**DYNLL2 (Dynein light chain) in Felis catus**

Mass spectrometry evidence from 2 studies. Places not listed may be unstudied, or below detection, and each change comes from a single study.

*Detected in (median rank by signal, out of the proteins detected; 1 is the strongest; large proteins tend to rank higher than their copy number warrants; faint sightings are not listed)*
- oocytes; #110 of 3200 (1 study)
- skeletal muscle; #350 of 2100 (1 study)
- connective tissue; #420 of 1800 (1 study)